## Proteins of the lean db/m control mouse heart after AAV9-GFP (1 to 271 of 1359)

Whole hearts were taken from lean heterozygous db/m mice on the C57BLKS/J background, which carry one mutant leptin receptor allele and stay non-diabetic. They served as controls for db/db diabetic mice. Each mouse received an AAV9 vector expressing GFP and was killed eight weeks later, at 17 weeks of age. Heart lysates were digested with trypsin and proteins quantified by label-free mass spectrometry.

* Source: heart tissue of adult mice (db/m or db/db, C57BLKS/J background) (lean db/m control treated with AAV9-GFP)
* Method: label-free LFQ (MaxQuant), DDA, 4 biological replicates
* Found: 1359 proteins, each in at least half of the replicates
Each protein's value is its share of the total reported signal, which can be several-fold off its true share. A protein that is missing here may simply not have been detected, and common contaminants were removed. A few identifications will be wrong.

Gene	Protein name	Share (ppm)	Detected in
Hbbt1	Hemoglobin subunit beta-1	48000	4/4
Hba	Hemoglobin subunit alpha	25000	4/4
Alb	Albumin	22000	4/4
Atp5f1b	ATP synthase F(1) complex catalytic subunit beta, mitochondrial	21000	4/4
Mb	Myoglobin	18000	4/4
Atp5f1a	ATP synthase F(1) complex subunit alpha, mitochondrial	16000	4/4
Actc1	Actin, alpha cardiac muscle 1	16000	4/4
Gapdh	Glyceraldehyde-3-phosphate dehydrogenase	15000	4/4
Fabp3	Fatty acid-binding protein, heart	13000	4/4
Aco2	Aconitate hydratase, mitochondrial	13000	4/4
Slc25a3	Solute carrier family 25 member 3	13000	4/4
Mdh2	Malate dehydrogenase, mitochondrial	12000	4/4
Slc25a4	ADP/ATP translocase 1	12000	4/4
Mdh1	Malate dehydrogenase, cytoplasmic	12000	4/4
Idh2	Isocitrate dehydrogenase [NADP], mitochondrial	11000	4/4
Hadha	Trifunctional enzyme subunit alpha, mitochondrial	9700	4/4
Atp2a2	Sarcoplasmic/endoplasmic reticulum calcium ATPase 2	9600	4/4
Acadl	Long-chain specific acyl-CoA dehydrogenase, mitochondrial	9300	4/4
Acaa2	3-ketoacyl-CoA thiolase, mitochondrial	8400	4/4
Atp5pd	ATP synthase peripheral stalk subunit d, mitochondrial	8100	4/4
Ckm	Creatine kinase M-type	7800	4/4
Cs	Citrate synthase, mitochondrial	7000	4/4
Ckmt2	Creatine kinase S-type, mitochondrial	6900	4/4
Aldoa	Fructose-bisphosphate aldolase A	6600	4/4
Etfa	Electron transfer flavoprotein subunit alpha, mitochondrial	6500	4/4
Atp5f1c	ATP synthase F(1) complex subunit gamma, mitochondrial	6300	4/4
Cox4i1	Cytochrome c oxidase subunit 4 isoform 1, mitochondrial	6300	4/4
Etfb	Electron transfer flavoprotein subunit beta	6200	4/4
Ndufa4	Cytochrome c oxidase subunit NDUFA4	5900	4/4
Ldhb	L-lactate dehydrogenase B chain	5800	4/4
Fh	Fumarate hydratase, mitochondrial	5800	4/4
Cycs	Cytochrome c, somatic	5700	4/4
Got2	Aspartate aminotransferase, mitochondrial	5600	4/4
Csrp3	Cysteine and glycine-rich protein 3	5400	4/4
Uqcrc2	Cytochrome b-c1 complex subunit 2, mitochondrial	5300	4/4
Hadhb	Trifunctional enzyme subunit beta, mitochondrial	5200	4/4
Myl3	Myosin light chain 3	5100	4/4
Gsto1	Glutathione S-transferase omega-1	5100	4/4
Eno3	Beta-enolase	5000	4/4
Atp5po	ATP synthase peripheral stalk subunit OSCP, mitochondrial	5000	4/4
Vdac1	Non-selective voltage-gated ion channel VDAC1	5000	4/4
Atp5pb	ATP synthase peripheral stalk subunit b, mitochondrial	4800	4/4
Atp5me	ATP synthase F(0) complex subunit e, mitochondrial	4800	4/4
Tpi1	Triosephosphate isomerase	4700	4/4
Mtco2	Cytochrome c oxidase subunit 2	4700	4/4
Sdha	Succinate dehydrogenase [ubiquinone] flavoprotein subunit, mitochondrial	4700	4/4
Mybpc3	Myosin-binding protein C, cardiac-type	4600	4/4
Got1	Aspartate aminotransferase, cytoplasmic	4500	4/4
Atp5f1d	ATP synthase F(1) complex subunit delta, mitochondrial	4500	4/4
Hadh	Hydroxyacyl-coenzyme A dehydrogenase, mitochondrial	4500	4/4
Pkm	Pyruvate kinase PKM	4500	4/4
Acat1	Acetyl-CoA acetyltransferase, mitochondrial	4400	4/4
Prdx1	Peroxiredoxin-1	4400	4/4
Prdx3	Thioredoxin-dependent peroxide reductase, mitochondrial	4200	4/4
Uqcrc1	Cytochrome b-c1 complex subunit 1, mitochondrial	4200	4/4
Sod2	Superoxide dismutase [Mn], mitochondrial	4100	4/4
Fabp4	Fatty acid-binding protein, adipocyte	4000	4/4
Acadm	Medium-chain specific acyl-CoA dehydrogenase, mitochondrial	4000	4/4
Decr1	2,4-dienoyl-CoA reductase [(3E)-enoyl-CoA-producing], mitochondrial	3900	4/4
Tf	Serotransferrin	3900	4/4
Uqcrh	Cytochrome b-c1 complex subunit 6, mitochondrial	3900	4/4
Eci1	Enoyl-CoA delta isomerase 1, mitochondrial	3900	4/4
Cox7a1	Cytochrome c oxidase subunit 7A1, mitochondrial	3800	4/4
Acadvl	Very long-chain specific acyl-CoA dehydrogenase, mitochondrial	3700	4/4
Coq9	Ubiquinone biosynthesis protein COQ9, mitochondrial	3700	4/4
Serpina1c	Alpha-1-antitrypsin 1-3	3700	4/4
Eno1	Alpha-enolase	3700	4/4
Eef1a2	Elongation factor 1-alpha 2	3400	4/4
Pdhb	Pyruvate dehydrogenase E1 component subunit beta, mitochondrial	3400	4/4
Cox6b1	Cytochrome c oxidase subunit 6B1	3400	4/4
Gatd3	Glutamine amidotransferase-like class 1 domain-containing protein 3, mitochondrial	3300	4/4
Ak1	Adenylate kinase isoenzyme 1	3200	4/4
Nme2	Nucleoside diphosphate kinase B	3200	4/4
Srl	Sarcalumenin	3200	4/4
Idh3a	Isocitrate dehydrogenase [NAD] subunit alpha, mitochondrial	3200	4/4
Uqcrfs1	Cytochrome b-c1 complex subunit Rieske, mitochondrial	3100	4/4
Pgk1	Phosphoglycerate kinase 1	3100	4/4
Apoa1	Apolipoprotein A-I	3000	4/4
Sucla2	Succinate--CoA ligase [ADP-forming] subunit beta, mitochondrial	2900	4/4
Dld	Dihydrolipoyl dehydrogenase, mitochondrial	2900	4/4
Ogdh	2-oxoglutarate dehydrogenase complex component E1	2900	4/4
Dlat	Dihydrolipoyllysine-residue acetyltransferase component of pyruvate dehydrogenase complex, mitochondrial	2900	4/4
Cox5a	Cytochrome c oxidase subunit 5A, mitochondrial	2900	4/4
Pdha1	Pyruvate dehydrogenase E1 component subunit alpha, somatic form, mitochondrial	2900	4/4
Atp5mk	ATP synthase F(0) complex subunit k, mitochondrial	2900	4/4
Hspa8	Heat shock cognate 71 kDa protein	2800	4/4
Cyc1	Cytochrome c1, heme protein, mitochondrial	2700	4/4
Echs1	Enoyl-CoA hydratase, mitochondrial	2700	4/4
Suclg1	Succinate--CoA ligase [ADP/GDP-forming] subunit alpha, mitochondrial	2700	4/4
Atp5mf	ATP synthase F(0) complex subunit f, mitochondrial	2700	4/4
Atp5pf	ATP synthase peripheral stalk subunit F6, mitochondrial	2600	4/4
Sdhc	Succinate dehydrogenase cytochrome b560 subunit, mitochondrial	2600	4/4
Etfdh	Electron transfer flavoprotein-ubiquinone oxidoreductase, mitochondrial	2600	4/4
Myh6	Myosin-6	2500	4/4
Dlst	Dihydrolipoyllysine-residue succinyltransferase component of 2-oxoglutarate dehydrogenase complex, mitochondrial	2500	4/4
Nipsnap2	Protein NipSnap homolog 2	2500	4/4
Tubb4b	Tubulin beta-4B chain	2500	4/4
Idh3g	Isocitrate dehydrogenase [NAD] subunit gamma 1, mitochondrial	2500	4/4
Pgam2	Phosphoglycerate mutase 2	2400	4/4
Mtatp8	ATP synthase F(0) complex subunit 8	2400	4/4
Pdlim5	PDZ and LIM domain protein 5	2400	4/4
Pebp1	Phosphatidylethanolamine-binding protein 1	2400	4/4
Serpina3k	Serine protease inhibitor A3K	2300	4/4
Crip2	Cysteine-rich protein 2	2300	4/4
Cox5b	Cytochrome c oxidase subunit 5B, mitochondrial	2300	4/4
Myl2	Myosin regulatory light chain 2, ventricular/cardiac muscle isoform	2300	4/4
Prdx5	Peroxiredoxin-5, mitochondrial	2200	4/4
Sdhb	Succinate dehydrogenase [ubiquinone] iron-sulfur subunit, mitochondrial	2200	4/4
Acot13	Acyl-coenzyme A thioesterase 13	2200	4/4
Slc25a11	Mitochondrial 2-oxoglutarate/malate carrier protein	2200	4/4
Gpi	Glucose-6-phosphate isomerase	2200	4/4
Tpm1	Tropomyosin alpha-1 chain	2200	4/4
Acsl1	Long-chain-fatty-acid--CoA ligase 1	2100	4/4
Myl7	Myosin regulatory light chain 2, atrial isoform	2100	4/4
Cpt1b	Carnitine O-palmitoyltransferase 1, muscle isoform	2100	4/4
Casq2	Calsequestrin-2	2100	4/4
Idh3b	Isocitrate dehydrogenase	2100	4/4
Cd36	Platelet glycoprotein 4	2100	4/4
Actb	Actin, cytoplasmic 1	2100	4/4
Acads	Short-chain specific acyl-CoA dehydrogenase, mitochondrial	2000	4/4
Prdx2	Peroxiredoxin-2	2000	4/4
Ppia	Peptidyl-prolyl cis-trans isomerase A	2000	4/4
Cryab	Alpha-crystallin B chain	2000	4/4
Hspd1	60 kDa heat shock protein, mitochondrial	1900	4/4
Ldb3	LIM domain-binding protein 3	1900	4/4
H1-2	Histone H1.2	1900	4/4
Pygm	Glycogen phosphorylase, muscle form	1900	4/4
Tuba4a	Tubulin alpha-4A chain	1900	4/4
Ldha	L-lactate dehydrogenase A chain	1900	4/4
Oxct1	Succinyl-CoA:3-ketoacid coenzyme A transferase 1, mitochondrial	1900	4/4
Hsp90ab1	Heat shock protein HSP 90-beta	1900	4/4
Aldh6a1	Methylmalonate-semialdehyde/malonate-semialdehyde dehydrogenase [acylating], mitochondrial	1900	4/4
Myom2	Myomesin 2	1800	4/4
Cpt2	Carnitine O-palmitoyltransferase 2, mitochondrial	1800	4/4
Ndufa8	NADH dehydrogenase [ubiquinone] 1 alpha subcomplex subunit 8	1800	4/4
Ndufs1	NADH-ubiquinone oxidoreductase 75 kDa subunit, mitochondrial	1700	4/4
Vdac2	Non-selective voltage-gated ion channel VDAC2	1700	4/4
Slc25a5	ADP/ATP translocase 2	1700	4/4
Ndufs4	NADH dehydrogenase [ubiquinone] iron-sulfur protein 4, mitochondrial	1700	4/4
Nnt	NAD(P) transhydrogenase, mitochondrial	1700	4/4
Atp5mg	ATP synthase F(0) complex subunit g, mitochondrial	1700	4/4
Ivd	Isovaleryl-CoA dehydrogenase, mitochondrial	1700	4/4
Sod1	Superoxide dismutase [Cu-Zn]	1700	4/4
Akr1b1	Aldo-keto reductase family 1 member B1	1600	4/4
Ca2	Carbonic anhydrase 2	1600	4/4
Dbi	Acyl-CoA-binding protein	1600	4/4
Ndrg2	Protein NDRG2	1600	4/4
Hspe1	10 kDa heat shock protein, mitochondrial	1600	4/4
Ahnak	AHNAK nucleoprotein	1600	4/4
Ech1	Delta(3,5)-Delta(2,4)-dienoyl-CoA isomerase, mitochondrial	1500	4/4
Ndufa2	NADH dehydrogenase [ubiquinone] 1 alpha subcomplex subunit 2	1500	4/4
Tnnc1	Troponin C, slow skeletal and cardiac muscles	1500	4/4
Ndufs3	NADH dehydrogenase [ubiquinone] iron-sulfur protein 3, mitochondrial	1500	4/4
Ywhaz	14-3-3 protein zeta/delta	1500	4/4
Uqcrb	Cytochrome b-c1 complex subunit 7	1400	4/4
Hspa9	Stress-70 protein, mitochondrial	1400	4/4
Glo1	Lactoylglutathione lyase	1400	4/4
Uqcr10	Cytochrome b-c1 complex subunit 9	1400	4/4
Acot2	Acyl-coenzyme A thioesterase 2, mitochondrial	1400	4/4
Tuba1b	Tubulin alpha-1B chain	1400	4/4
Actn2	Alpha-actinin-2	1400	4/4
Ahsg	Alpha-2-HS-glycoprotein	1300	4/4
Cox6c	Cytochrome c oxidase subunit 6C	1300	4/4
S100a1	Protein S100-A1	1300	4/4
Ndufs2	NADH dehydrogenase [ubiquinone] iron-sulfur protein 2, mitochondrial	1300	4/4
Cfl1	Cofilin-1	1300	4/4
Vim	Vimentin	1300	4/4
Atp1a1	Sodium/potassium-transporting ATPase subunit alpha-1	1300	4/4
Tpm3	Tropomyosin alpha-3 chain	1200	4/4
Prdx6	Peroxiredoxin-6	1200	4/4
Cox6a2	Cytochrome c oxidase subunit 6A2, mitochondrial	1200	4/4
Tnnt2	Troponin T, cardiac muscle	1200	4/4
Ndufv1	NADH dehydrogenase [ubiquinone] flavoprotein 1, mitochondrial	1200	4/4
Ubc	Polyubiquitin-C	1200	4/4
Hspb1	Heat shock protein beta-1	1200	4/4
Tufm	Elongation factor Tu, mitochondrial	1200	4/4
Aldh2	Aldehyde dehydrogenase, mitochondrial	1200	4/4
Crat	Carnitine O-acetyltransferase	1200	4/4
Acss1	Acetyl-coenzyme A synthetase 2-like, mitochondrial	1200	4/4
Cisd1	CDGSH iron-sulfur domain-containing protein 1	1200	4/4
Gstm2	Glutathione S-transferase Mu 2	1100	4/4
Gstp1/Gstp2	Glutathione S-transferase P 1	1100	4/4
Tagln	Transgelin	1100	4/4
Ywhag	14-3-3 protein gamma	1100	4/4
Gstm1	Glutathione S-transferase Mu 1	1100	4/4
Ndufa9	NADH dehydrogenase [ubiquinone] 1 alpha subcomplex subunit 9, mitochondrial	1100	4/4
Hspa5	Endoplasmic reticulum chaperone BiP	1100	4/4
Atp1b1	Sodium/potassium-transporting ATPase subunit beta-1	1100	4/4
Ndufb8	NADH dehydrogenase [ubiquinone] 1 beta subcomplex subunit 8, mitochondrial	1000	4/4
Prdx4	Peroxiredoxin-4	1000	3/4
Ndufb4	NADH dehydrogenase [ubiquinone] 1 beta subcomplex subunit 4	1000	4/4
Pfkm	ATP-dependent 6-phosphofructokinase, muscle type	1000	4/4
Ndufa10	NADH dehydrogenase [ubiquinone] 1 alpha subcomplex subunit 10, mitochondrial	1000	4/4
Ephx2	Bifunctional epoxide hydrolase 2	1000	4/4
Apoo	MICOS complex subunit Mic26	1000	4/4
Cavin1	Caveolae-associated protein 1	990	4/4
Ndufs8	NADH dehydrogenase [ubiquinone] iron-sulfur protein 8, mitochondrial	980	4/4
Uqcrq	Cytochrome b-c1 complex subunit 8	980	4/4
Ywhae	14-3-3 protein epsilon	980	4/4
Ndufv2	NADH dehydrogenase [ubiquinone] flavoprotein 2, mitochondrial	980	4/4
Hpx	Hemopexin	970	4/4
Phb1	Prohibitin 1	970	4/4
Ndufb10	NADH dehydrogenase [ubiquinone] 1 beta subcomplex subunit 10	970	4/4
Ndufa6	NADH dehydrogenase [ubiquinone] 1 alpha subcomplex subunit 6	950	4/4
Trim72	Tripartite motif-containing protein 72	950	4/4
Fkbp1a	Peptidyl-prolyl cis-trans isomerase FKBP1A	940	4/4
Calm3/Calm2/Calm1	Calmodulin-3	940	4/4
Ola1	Obg-like ATPase 1	930	4/4
Pygb	Glycogen phosphorylase, brain form	930	4/4
Serpina1e	Alpha-1-antitrypsin 1-5	910	3/4
Hint1	Adenosine 5'-monophosphoramidase HINT1	900	4/4
Immt	MICOS complex subunit Mic60	900	4/4
Hmgb1	High mobility group protein B1	890	4/4
Ppif	Peptidyl-prolyl cis-trans isomerase F, mitochondrial	890	4/4
Macrod1	ADP-ribose glycohydrolase MACROD1	890	4/4
Pgm1	Phosphoglucomutase-1	880	4/4
Fgg	Fibrinogen gamma chain	880	4/4
Ndufa13	NADH dehydrogenase [ubiquinone] 1 alpha subcomplex subunit 13	860	4/4
Ndufb7	NADH dehydrogenase [ubiquinone] 1 beta subcomplex subunit 7	860	4/4
Arhgdia	Rho GDP-dissociation inhibitor 1	850	4/4
Tuba1a/Tuba3a	Tubulin alpha-1A chain	850	4/4
Hrc	Histidine rich calcium binding protein	840	4/4
Pfn1	Profilin-1	830	4/4
Hspb6	Heat shock protein beta-6	830	4/4
Eml2	Echinoderm microtubule-associated protein-like 2	830	4/4
Ndufa12	NADH dehydrogenase [ubiquinone] 1 alpha subcomplex subunit 12	820	4/4
Lgals1	Galectin-1	810	4/4
Park7	Parkinson disease protein 7 homolog	800	4/4
Ndufa3	NADH dehydrogenase [ubiquinone] 1 alpha subcomplex subunit 3	790	4/4
Cd81	CD81 antigen	790	4/4
Ndufs7	NADH dehydrogenase [ubiquinone] iron-sulfur protein 7, mitochondrial	770	4/4
Eif5a	Eukaryotic translation initiation factor 5A-1	770	4/4
Pzp	Pregnancy zone protein	760	4/4
Tnni3	Troponin I, cardiac muscle	760	4/4
Hsd17b10	3-hydroxyacyl-CoA dehydrogenase type-2	750	4/4
Trip10	Cdc42-interacting protein 4	740	4/4
Vdac3	Non-selective voltage-gated ion channel VDAC3	720	4/4
Ndufa11	NADH dehydrogenase [ubiquinone] 1 alpha subcomplex subunit 11	720	4/4
Pccb	Propionyl-CoA carboxylase beta chain, mitochondrial	720	4/4
Clybl	Citramalyl-CoA lyase, mitochondrial	720	4/4
Txn	Thioredoxin	710	4/4
Eef2	Elongation factor 2	710	4/4
Ndufb5	NADH dehydrogenase [ubiquinone] 1 beta subcomplex subunit 5, mitochondrial	710	4/4
Rab6a/Rab6b	Ras-related protein Rab-6A	700	4/4
Anxa5	Annexin A5	700	4/4
C1qbp	Complement component 1 Q subcomponent-binding protein, mitochondrial	700	4/4
Anxa2	Annexin A2	690	4/4
Eef1a1	Elongation factor 1-alpha 1	690	4/4
Ttr	Transthyretin	690	4/4
Slc25a12	Electrogenic aspartate/glutamate antiporter SLC25A12, mitochondrial	680	4/4
Kng1	Kininogen-1	680	4/4
Anxa6	Annexin	680	4/4
Hnrnpa2b1	Heterogeneous nuclear ribonucleoproteins A2/B1	680	4/4
Coq8a	Atypical kinase COQ8A, mitochondrial	670	4/4
Ak2	Adenylate kinase 2, mitochondrial	670	4/4
Esd	S-formylglutathione hydrolase	670	4/4
Myom1	Myomesin-1	660	4/4
Uba1	Ubiquitin-like modifier-activating enzyme 1	660	4/4
Hsdl2	Hydroxysteroid dehydrogenase-like protein 2	640	4/4
Slc16a1	Monocarboxylate transporter 1	640	4/4
Ndufa7	NADH dehydrogenase [ubiquinone] 1 alpha subcomplex subunit 7	640	4/4
Kgd4	Alpha-ketoglutarate dehydrogenase component 4	640	4/4
Aifm1	Apoptosis-inducing factor 1, mitochondrial	630	4/4
Nppa	Natriuretic peptides A	630	4/4
Mtco1	Cytochrome c oxidase subunit 1	630	4/4
Bsg	Basigin	620	4/4
Selenbp1/Selenbp2	Methanethiol oxidase	620	4/4
Ctsd	Cathepsin D	620	4/4
Phb2	Prohibitin-2	620	4/4
Ndufs5	NADH dehydrogenase [ubiquinone] iron-sulfur protein 5	620	4/4
Mtch2	Mitochondrial carrier homolog 2	620	4/4

Hemoglobin chains and albumin rank highest, which reflects blood retained in the heart tissue rather than cardiomyocyte content. Below them the list is dominated by mitochondrial ATP synthase subunits, TCA-cycle and fatty-acid oxidation enzymes, myoglobin, cardiac actin and heart fatty-acid-binding protein. This is the profile of an oxidative muscle that runs largely on fatty acids.